**ZEAMMB73_Zm00001d049234, Serine hydroxymethyltransferase, Zea mays**

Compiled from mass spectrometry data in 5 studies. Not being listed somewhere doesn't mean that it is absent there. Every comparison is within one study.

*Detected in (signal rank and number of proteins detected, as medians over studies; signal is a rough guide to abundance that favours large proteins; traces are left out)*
root | rank 44 of 980 (2 studies, 19 to 68)
leaf | rank 56 of 1500 (1 study)
callus | rank 760 of 1400 (1 study)
embryo | rank 1000 of 1700 (1 study)

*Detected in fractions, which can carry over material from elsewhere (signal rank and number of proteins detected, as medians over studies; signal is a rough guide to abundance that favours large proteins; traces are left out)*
leaf, depleted of abundant proteins | rank 110 of 2100 (1 study)
root, soluble fraction | rank 260 of 1100 (1 study)

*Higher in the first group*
callus induced in culture from immature zygotic embryos of maize Tuxpeño VS-535 vs immature zygotic embryos of maize Tuxpeño VS-535 | callus induced from immature embryo (one month) vs immature embryo | 1.6-fold (n=3)